# protein deglycase (XELAEV_18037565mg), Xenopus laevis [A0A974CCJ9]

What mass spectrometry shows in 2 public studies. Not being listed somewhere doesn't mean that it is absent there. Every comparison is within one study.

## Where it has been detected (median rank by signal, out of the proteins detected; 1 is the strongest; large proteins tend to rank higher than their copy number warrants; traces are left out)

  oocytes | rank 180 of 5100 (1 study)
  D11 blastomere | rank 290 of 430 (1 study)

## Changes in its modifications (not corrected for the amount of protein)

  T183 phosphorylation (A0A974CCJ9): Gwl depletion vs control antibody, 4 h after germinal vesicle breakdown [progesterone-matured Xenopus laevis oocytes injected with HA-TRIM21 mRNA]: quantified only in control GVBD+4h (n=5)